## Catalase-peroxidase (katG), Mycobacterium tuberculosis

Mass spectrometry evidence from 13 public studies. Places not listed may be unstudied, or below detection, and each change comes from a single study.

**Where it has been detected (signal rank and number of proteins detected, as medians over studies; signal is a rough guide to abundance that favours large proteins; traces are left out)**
- cultured cells  rank 25 of 2000 (11 studies, middle half 18 to 42)

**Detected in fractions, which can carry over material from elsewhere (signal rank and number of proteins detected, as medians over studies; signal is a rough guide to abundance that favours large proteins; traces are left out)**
- cultured cells, culture medium  rank 34 of 760 (2 studies, 12 to 55)
- cultured cells, inner membrane domain  rank 43 of 570 (1 study)

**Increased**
- Mycobacterium tuberculosis H37Rv cultures in Sauton's medium | zinc-limited vs zinc-replete medium | 2.9× (n=3)

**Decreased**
- culture supernatant of Mycobacterium tuberculosis | streptomycin and telaprevir vs streptomycin alone | 1.5× (n=3)